# Urinary metabolite changes in Sprague-Dawley rats after 21 days of high-salt diet (HILIC LC-MS, negative mode)

Adult Sprague-Dawley rats carrying renal blood flow probes and vascular catheters were moved from a 0.4% to a 4.0% NaCl diet. Overnight urine taken after three weeks on high salt was compared with urine taken from the same animals on the low-salt diet. A high-salt intake increases urine volume and is known to alter gut microbial metabolism.

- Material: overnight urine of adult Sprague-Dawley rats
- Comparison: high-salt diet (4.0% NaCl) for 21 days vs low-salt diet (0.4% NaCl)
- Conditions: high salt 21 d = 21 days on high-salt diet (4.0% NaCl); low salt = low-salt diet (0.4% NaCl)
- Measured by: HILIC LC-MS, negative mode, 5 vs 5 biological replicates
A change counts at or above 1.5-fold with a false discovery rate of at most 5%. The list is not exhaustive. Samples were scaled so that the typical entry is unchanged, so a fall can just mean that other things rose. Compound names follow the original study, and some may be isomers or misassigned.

Of 170 compounds compared, 1 was higher and 1 lower in “high salt 21 d” than in “low salt”.

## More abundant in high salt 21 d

| Molecule | Fold change | Consistent replicates |
| --- | --- | --- |
| Tyramine sulfate | 27x | 5/5 |

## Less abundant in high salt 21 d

| Name | Fold change | Consistent replicates |
| --- | --- | --- |
| 5-Aminovaleric acid | 11x | 5/5 |

Tyramine sulfate is markedly higher and 5-aminovaleric acid, a bacterial breakdown product of lysine, is lower after three weeks of high salt. Because high-salt urine is more dilute and the low-salt samples were taken earlier in the same rats, these are relative changes that also span the time since surgery.